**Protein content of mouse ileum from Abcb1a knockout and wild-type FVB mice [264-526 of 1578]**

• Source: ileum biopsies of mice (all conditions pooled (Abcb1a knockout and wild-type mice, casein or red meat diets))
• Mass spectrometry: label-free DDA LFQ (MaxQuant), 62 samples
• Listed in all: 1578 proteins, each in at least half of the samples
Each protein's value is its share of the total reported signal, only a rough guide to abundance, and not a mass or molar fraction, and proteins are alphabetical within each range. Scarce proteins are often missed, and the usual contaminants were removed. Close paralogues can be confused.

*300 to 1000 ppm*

| gene | accession | protein name |
| --- | --- | --- |
| Acadm | P45952 | Medium-chain specific acyl-CoA dehydrogenase, mitochondrial |
| Acadvl | P50544 | Very long-chain specific acyl-CoA dehydrogenase, mitochondrial |
| Acat1 | Q8QZT1 | Acetyl-CoA acetyltransferase, mitochondrial |
| Acly | Q91V92 | ATP-citrate synthase |
| Acox1 | Q9R0H0 | Peroxisomal acyl-coenzyme A oxidase 1 |
| Actr2 | P61161 | Actin-related protein 2 |
| Aimp1 | P31230 | Aminoacyl tRNA synthase complex-interacting multifunctional protein 1 |
| Anxa13 | Q99JG3 | Annexin A13 |
| Ap2b1 | Q9DBG3 | AP-2 complex subunit beta |
| Arf1/Arf3/Arf2 | P84078 | ADP-ribosylation factor 1 |
| Arpc1b | Q9WV32 | Actin-related protein 2/3 complex subunit 1B |
| Atp2b1 | G5E829 | Plasma membrane calcium-transporting ATPase 1 |
| Atp5pd | Q9DCX2 | ATP synthase peripheral stalk subunit d, mitochondrial |
| Banf1 | O54962 | Barrier-to-autointegration factor |
| C3 | P01027 | Complement C3 |
| Capn1 | O35350 | Calpain-1 catalytic subunit |
| Capn2 | O08529 | Calpain-2 catalytic subunit |
| Cct2 | P80314 | T-complex protein 1 subunit beta |
| Cd36 | Q08857 | Platelet glycoprotein 4 |
| Cela3b | Q9CQ52 | Chymotrypsin-like elastase family member 3B |
| Ces2c | Q91WG0 | Acylcarnitine hydrolase |
| Ces2e | Q8BK48 | Pyrethroid hydrolase Ces2e |
| Ckap4 | Q8BMK4 | Cytoskeleton-associated protein 4 |
| Ckm | P07310 | Creatine kinase M-type |
| Cox4i1 | P19783 | Cytochrome c oxidase subunit 4 isoform 1, mitochondrial |
| Cox6a1 | P43024 | Cytochrome c oxidase subunit 6A1, mitochondrial |
| Cox6c | Q9CPQ1 | Cytochrome c oxidase subunit 6C |
| Crnkl1 | P63154 | Crooked neck-like protein 1 |
| Ctnna1 | P26231 | Catenin alpha-1 |
| Cycs | P62897 | Cytochrome c, somatic |
| Dlst | Q9D2G2 | Dihydrolipoyllysine-residue succinyltransferase component of 2-oxoglutarate dehydrogenase complex, mitochondrial |
| Dnajb11 | Q99KV1 | DnaJ homolog subfamily B member 11 |
| Dpysl3 | Q62188 | Dihydropyrimidinase-related protein 3 |
| Ehd2 | Q8BH64 | EH domain-containing protein 2 |
| Eif2s3x/Eif2s3y | Q9Z0N1 | Eukaryotic translation initiation factor 2 subunit 3, X-linked |
| Eif3c | Q8R1B4 | Eukaryotic translation initiation factor 3 subunit C |
| Epcam | Q99JW5 | Epithelial cell adhesion molecule |
| Eppk1 | Q8R0W0 | Epiplakin |
| Fdps | Q920E5 | Farnesyl pyrophosphate synthase |
| Fga | E9PV24 | Fibrinogen alpha chain |
| Fkbp1a | P26883 | Peptidyl-prolyl cis-trans isomerase FKBP1A |
| Ganab | Q8BHN3 | Neutral alpha-glucosidase AB |
| Gbp2 | Q9Z0E6 | Guanylate-binding protein 2 |
| Glod4 | Q9CPV4 | Glyoxalase domain-containing protein 4 |
| Gmds | Q8K0C9 | GDP-mannose 4,6 dehydratase |
| Gsn | P13020 | Gelsolin |
| H2az2/H2az1 | Q3THW5 | Histone H2A.V |
| H2bc4/H2bc18/H2bc9/… | Q6ZWY9 | Histone H2B type 1-C/E/G |
| Hadh | Q61425 | Hydroxyacyl-coenzyme A dehydrogenase, mitochondrial |
| Hnrnpc | Q9Z204 | Heterogeneous nuclear ribonucleoproteins C1/C2 |
| Hnrnpf | Q9Z2X1 | Heterogeneous nuclear ribonucleoprotein F |
| Hnrnpu | Q8VEK3 | Heterogeneous nuclear ribonucleoprotein U |
| Hspa4 | Q61316 | Heat shock 70 kDa protein 4 |
| Ide | Q9JHR7 | Insulin-degrading enzyme |
| Ighg1 | P01868 | Ig gamma-1 chain C region secreted form |
| Impa1 | O55023 | Inositol monophosphatase 1 |
| Kars1 | Q99MN1 | Lysine--tRNA ligase |
| Lama4 | P97927 | Laminin subunit alpha-4 |
| Lpp | Q8BFW7 | Lipoma-preferred partner homolog |
| Lrrc47 | Q505F5 | Leucine-rich repeat-containing protein 47 |
| Lum | P51885 | Lumican |
| Manf | Q9CXI5 | Mesencephalic astrocyte-derived neurotrophic factor |
| Maob | Q8BW75 | Amine oxidase [flavin-containing] B |
| Map2k1 | P31938 | Dual specificity mitogen-activated protein kinase kinase 1 |
| Mlec | Q6ZQI3 | Malectin |
| Msn | P26041 | Moesin |
| Muc2 | Q80Z19 | Mucin-2 |
| Mvp | Q9EQK5 | Major vault protein |
| Myo1d | Q5SYD0 | Unconventional myosin-Id |
| Myo6 | Q64331 | Unconventional myosin-VI |
| Naca | Q60817 | Nascent polypeptide-associated complex subunit alpha |
| Ndufb1 | P0DN34 | NADH dehydrogenase [ubiquinone] 1 beta subcomplex subunit 1 |
| Ndufb10 | Q9DCS9 | NADH dehydrogenase [ubiquinone] 1 beta subcomplex subunit 10 |
| Ndufv2 | Q9D6J6 | NADH dehydrogenase [ubiquinone] flavoprotein 2, mitochondrial |
| Nherf1 | P70441 | Na(+)/H(+) exchange regulatory cofactor NHE-RF1 |
| Nid1 | P10493 | Nidogen-1 |
| Papss1 | Q60967 | Bifunctional 3'-phosphoadenosine 5'-phosphosulfate synthase 1 |
| Parva | Q9EPC1 | Alpha-parvin |
| Pfkp | Q9WUA3 | ATP-dependent 6-phosphofructokinase, platelet type |
| Pgam1 | Q9DBJ1 | Phosphoglycerate mutase 1 |
| Postn | Q62009 | Periostin |
| Ppa1 | Q9D819 | Inorganic pyrophosphatase |
| Ppib | P24369 | Peptidyl-prolyl cis-trans isomerase B |
| Prdx3 | P20108 | Thioredoxin-dependent peroxide reductase, mitochondrial |
| Prmt1 | Q9JIF0 | Protein arginine N-methyltransferase 1 |
| Prpf19 | Q99KP6 | Pre-mRNA-processing factor 19 |
| Psap | Q61207 | Prosaposin |
| Psmd6 | Q99JI4 | 26S proteasome non-ATPase regulatory subunit 6 |
| Psme2 | P97372 | Proteasome activator complex subunit 2 |
| Ptma | P26350 | Prothymosin alpha |
| Pzp | Q61838 | Pregnancy zone protein |
| Q91V76 | Q91V76 | Ester hydrolase C11orf54 homolog |
| Rab11b/Rab11a | P46638 | Ras-related protein Rab-11B |
| Rap1a | P62835 | Ras-related protein Rap-1A |
| Rnpep | Q8VCT3 | Aminopeptidase B |
| Rpl38 | Q9JJI8 | Large ribosomal subunit protein eL38 |
| Rpl7a | P12970 | Large ribosomal subunit protein eL8 |
| Rps15a | P62245 | Small ribosomal subunit protein uS8 |
| Rps19 | Q9CZX8 | Small ribosomal subunit protein eS19 |
| Rps4x | P62702 | Small ribosomal subunit protein eS4 |
| Rps8 | P62242 | Small ribosomal subunit protein eS8 |
| S100a13 | P97352 | Protein S100-A13 |
| Scp2 | P32020 | Sterol carrier protein 2 |
| Sdha | Q8K2B3 | Succinate dehydrogenase [ubiquinone] flavoprotein subunit, mitochondrial |
| Sdhb | Q9CQA3 | Succinate dehydrogenase [ubiquinone] iron-sulfur subunit, mitochondrial |
| Septin11 | Q8C1B7 | Septin-11 |
| Serpinh1 | P19324 | Serpin H1 |
| Sf3b1 | Q99NB9 | Splicing factor 3B subunit 1 |
| Sf3b3 | Q921M3 | Splicing factor 3B subunit 3 |
| Slc25a20 | Q9Z2Z6 | Mitochondrial carnitine/acylcarnitine carrier protein |
| Slmap | Q3URD3 | Sarcolemmal membrane-associated protein |
| Snd1 | Q78PY7 | Staphylococcal nuclease domain-containing protein 1 |
| Snrpd1 | P62315 | Small nuclear ribonucleoprotein Sm D1 |
| Snrpd2 | P62317 | Small nuclear ribonucleoprotein Sm D2 |
| Ssr1 | Q9CY50 | Translocon-associated protein subunit alpha |
| Stip1 | Q60864 | Stress-induced-phosphoprotein 1 |
| Sult1d1 | Q3UZZ6 | Sulfotransferase 1 family member D1 |
| Syncrip | Q7TMK9 | Heterogeneous nuclear ribonucleoprotein Q |
| Tmpo | Q61029 | Lamina-associated polypeptide 2, isoforms beta/delta/epsilon/gamma |
| Tnxb | O35452 | Tenascin X |
| Tppp3 | Q9CRB6 | Tubulin polymerization-promoting protein family member 3 |
| Tpr | F6ZDS4 | Nucleoprotein TPR |
| Uba1 | Q02053 | Ubiquitin-like modifier-activating enzyme 1 |
| Uba52/Rps27a/Ubb | P62984 | Ubiquitin-ribosomal protein eL40 fusion protein |
| Uqcrb | Q9D855 | Cytochrome b-c1 complex subunit 7 |
| Uqcrc1 | Q9CZ13 | Cytochrome b-c1 complex subunit 1, mitochondrial |
| Uso1 | Q9Z1Z0 | General vesicular transport factor p115 |
| Vdac2 | Q60930 | Non-selective voltage-gated ion channel VDAC2 |
| Xpnpep1 | Q6P1B1 | Xaa-Pro aminopeptidase 1 |

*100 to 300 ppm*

| gene name | protein id | name |
| --- | --- | --- |
| Aco1 | P28271 | Cytoplasmic aconitate hydratase |
| Actbl2 | Q8BFZ3 | Beta-actin-like protein 2 |
| Ada | P03958 | Adenosine deaminase |
| Ak3 | Q9WTP7 | GTP:AMP phosphotransferase AK3, mitochondrial |
| Alad | P10518 | Delta-aminolevulinic acid dehydratase |
| Aldh9a1 | Q9JLJ2 | 4-trimethylaminobutyraldehyde dehydrogenase |
| Anxa1 | P10107 | Annexin A1 |
| Aoc1 | Q8JZQ5 | Diamine oxidase [copper-containing] |
| Apex1 | P28352 | DNA repair nuclease/redox regulator APEX1 |
| Api5 | O35841 | Apoptosis inhibitor 5 |
| Arhgdib | Q61599 | Rho GDP-dissociation inhibitor 2 |
| Arpc3 | Q9JM76 | Actin-related protein 2/3 complex subunit 3 |
| Atp5pb | Q9CQQ7 | ATP synthase peripheral stalk subunit b, mitochondrial |
| Atp5po | Q9DB20 | ATP synthase peripheral stalk subunit OSCP, mitochondrial |
| Ca3 | P16015 | Carbonic anhydrase 3 |
| Calu | Q6XLQ8 | Calumenin |
| Cand1 | Q6ZQ38 | Cullin-associated NEDD8-dissociated protein 1 |
| Cct3 | P80318 | T-complex protein 1 subunit gamma |
| Cct5 | P80316 | T-complex protein 1 subunit epsilon |
| Cct6a | P80317 | T-complex protein 1 subunit zeta |
| Ces1d | Q8VCT4 | Carboxylesterase 1D |
| Ces1f | Q91WU0 | Carboxylesterase 1F |
| Copa | Q8CIE6 | Coatomer subunit alpha |
| Cope | O89079 | Coatomer subunit epsilon |
| Copg1 | Q9QZE5 | Coatomer subunit gamma-1 |
| Coro1a | O89053 | Coronin-1A |
| Cp | Q61147 | Ceruloplasmin |
| Cse1l | Q9ERK4 | Exportin-2 |
| Ddost | O54734 | Dolichyl-diphosphooligosaccharide--protein glycosyltransferase 48 kDa subunit |
| Decr1 | Q9CQ62 | 2,4-dienoyl-CoA reductase [(3E)-enoyl-CoA-producing], mitochondrial |
| Dhrs4 | Q99LB2 | Dehydrogenase/reductase SDR family member 4 |
| Dhx15 | O35286 | ATP-dependent RNA helicase DHX15 |
| Dsp | E9Q557 | Desmoplakin |
| Ehd1 | Q9WVK4 | EH domain-containing protein 1 |
| Eif3b | Q8JZQ9 | Eukaryotic translation initiation factor 3 subunit B |
| Eif4a3 | Q91VC3 | Eukaryotic initiation factor 4A-III |
| Eif6 | O55135 | Eukaryotic translation initiation factor 6 |
| Emilin1 | Q99K41 | EMILIN-1 |
| Eprs1 | Q8CGC7 | Bifunctional glutamate/proline--tRNA ligase |
| Etfa | Q99LC5 | Electron transfer flavoprotein subunit alpha, mitochondrial |
| Etfb | Q9DCW4 | Electron transfer flavoprotein subunit beta |
| Etfdh | Q921G7 | Electron transfer flavoprotein-ubiquinone oxidoreductase, mitochondrial |
| Ethe1 | Q9DCM0 | Persulfide dioxygenase ETHE1, mitochondrial |
| Ezr | P26040 | Ezrin |
| Fabp1 | P12710 | Fatty acid-binding protein, liver |
| Fgb | Q8K0E8 | Fibrinogen beta chain |
| Fgg | Q8VCM7 | Fibrinogen gamma chain |
| Fhl1 | P97447 | Four and a half LIM domains protein 1 |
| Fkbp4 | P30416 | Peptidyl-prolyl cis-trans isomerase FKBP4 |
| Galm | Q8K157 | Galactose mutarotase |
| Gnb1 | P62874 | Guanine nucleotide-binding protein G(I)/G(S)/G(T) subunit beta-1 |
| Gnb2 | P62880 | Guanine nucleotide-binding protein G(I)/G(S)/G(T) subunit beta-2 |
| Gpx1 | P11352 | Glutathione peroxidase 1 |
| Gss | P51855 | Glutathione synthetase |
| Gstm1 | P10649 | Glutathione S-transferase Mu 1 |
| H3c2/H3c1 | P84228 | Histone H3.2 |
| Hnrnpa1 | P49312 | Heterogeneous nuclear ribonucleoprotein A1 |
| Hpx | Q91X72 | Hemopexin |
| Iars2 | Q8BIJ6 | Isoleucine--tRNA ligase, mitochondrial |
| Idh3a | Q9D6R2 | Isocitrate dehydrogenase [NAD] subunit alpha, mitochondrial |
| Igha | A0A075B6A3 | Immunoglobulin heavy constant alpha |
| Impdh2 | P24547 | Inosine-5'-monophosphate dehydrogenase 2 |
| Ipo5 | Q8BKC5 | Importin-5 |
| Itga1 | Q3V3R4 | Integrin alpha-1 |
| Ivd | Q9JHI5 | Isovaleryl-CoA dehydrogenase, mitochondrial |
| Kctd12 | Q6WVG3 | BTB/POZ domain-containing protein KCTD12 |
| Ldhb | P16125 | L-lactate dehydrogenase B chain |
| Lin7c | O88952 | Protein lin-7 homolog C |
| Lman2 | Q9DBH5 | Vesicular integral-membrane protein VIP36 |
| Lrpprc | Q6PB66 | Leucine-rich PPR motif-containing protein, mitochondrial |
| Lsm3 | P62311 | U6 snRNA-associated Sm-like protein LSm3 |
| Macroh2a1 | Q9QZQ8 | Core histone macro-H2A.1 |
| Mapk3 | Q63844 | Mitogen-activated protein kinase 3 |
| Metap2 | O08663 | Methionine aminopeptidase 2 |
| Mtpn | P62774 | Myotrophin |
| Mybbp1a | Q7TPV4 | Myb-binding protein 1A |
| Nampt | Q99KQ4 | Nicotinamide phosphoribosyltransferase |
| Ndufa8 | Q9DCJ5 | NADH dehydrogenase [ubiquinone] 1 alpha subcomplex subunit 8 |
| Ndufb3 | Q9CQZ6 | NADH dehydrogenase [ubiquinone] 1 beta subcomplex subunit 3 |
| Ndufs1 | Q91VD9 | NADH-ubiquinone oxidoreductase 75 kDa subunit, mitochondrial |
| Ndufv1 | Q91YT0 | NADH dehydrogenase [ubiquinone] flavoprotein 1, mitochondrial |
| Nedd4 | P46935 | E3 ubiquitin-protein ligase NEDD4 |
| Numa1 | E9Q7G0 | Nuclear mitotic apparatus protein 1 |
| Palld | Q9ET54 | Palladin |
| Parp1 | P11103 | Poly [ADP-ribose] polymerase 1 |
| Pc | Q05920 | Pyruvate carboxylase, mitochondrial |
| Pdcd6ip | Q9WU78 | Programmed cell death 6-interacting protein |
| Pdha1 | P35486 | Pyruvate dehydrogenase E1 component subunit alpha, somatic form, mitochondrial |
| Pdlim1 | O70400 | PDZ and LIM domain protein 1 |
| Pdlim7 | Q3TJD7 | PDZ and LIM domain protein 7 |
| Pgd | Q9DCD0 | 6-phosphogluconate dehydrogenase, decarboxylating |
| Pgm2 | Q7TSV4 | Phosphopentomutase |
| Phb1 | P67778 | Prohibitin 1 |
| Ppp1cb | P62141 | Serine/threonine-protein phosphatase PP1-beta catalytic subunit |
| Ppp2ca/Ppp2cb | P63330 | Serine/threonine-protein phosphatase 2A catalytic subunit alpha isoform |
| Ppp2r1a | Q76MZ3 | Serine/threonine-protein phosphatase 2A 65 kDa regulatory subunit A alpha isoform |
| Prdx2 | Q61171 | Peroxiredoxin-2 |
| Prdx4 | O08807 | Peroxiredoxin-4 |
| Psma7/Psma8 | Q9Z2U0 | Proteasome subunit alpha type-7 |
| Psmc2 | P46471 | 26S proteasome regulatory subunit 7 |
| Psmc4 | P54775 | 26S proteasome regulatory subunit 6B |
| Psmd11 | Q8BG32 | 26S proteasome non-ATPase regulatory subunit 11 |
| Rab2a | P53994 | Ras-related protein Rab-2A |
| Ran/Rasl2-9 | P62827 | GTP-binding nuclear protein Ran |
| Rars1 | Q9D0I9 | Arginine--tRNA ligase, cytoplasmic |
| Rpl13 | P47963 | Large ribosomal subunit protein eL13 |
| Rpl13a | P19253 | Large ribosomal subunit protein uL13 |
| Rps12 | P63323 | Small ribosomal subunit protein eS12 |
| Rps16 | P14131 | Small ribosomal subunit protein uS9 |
| Rps3a | P97351 | Small ribosomal subunit protein eS1 |
| S100a10 | P08207 | Protein S100-A10 |
| Samhd1 | Q60710 | Deoxynucleoside triphosphate triphosphohydrolase SAMHD1 |
| Sec31a | Q3UPL0 | Protein transport protein Sec31A |
| Septin7 | O55131 | Septin-7 |
| Serpinb1a | Q9D154 | Leukocyte elastase inhibitor A |
| Sfpq | Q8VIJ6 | Splicing factor, proline- and glutamine-rich |
| Slc25a3 | Q8VEM8 | Solute carrier family 25 member 3 |
| Snrnp70 | Q62376 | U1 small nuclear ribonucleoprotein 70 kDa |
| Sord | Q64442 | Sorbitol dehydrogenase |
| St13 | Q99L47 | Hsc70-interacting protein |
| Stat1 | P42225 | Signal transducer and activator of transcription 1 |
| Stmn1/Stmn2 | P54227 | Stathmin |
| Strap | Q9Z1Z2 | Serine-threonine kinase receptor-associated protein |
| Stt3b | Q3TDQ1 | Dolichyl-diphosphooligosaccharide--protein glycosyltransferase subunit STT3B |
| Tmem109 | Q3UBX0 | Voltage-gated monoatomic cation channel TMEM109 |
| Tmem43 | Q9DBS1 | Transmembrane protein 43 |
| Trap1 | Q9CQN1 | Heat shock protein 75 kDa, mitochondrial |
| Tsn | Q62348 | Translin |
| Ube2l3 | P68037 | Ubiquitin-conjugating enzyme E2 L3 |
| Uggt1 | Q6P5E4 | UDP-glucose:glycoprotein glucosyltransferase 1 |
| Usp5 | P56399 | Ubiquitin carboxyl-terminal hydrolase 5 |
| Wars1 | P32921 | Tryptophan--tRNA ligase, cytoplasmic |
| Xpo1 | Q6P5F9 | Exportin-1 |
| Ybx1 | P62960 | Y-box-binding protein 1 |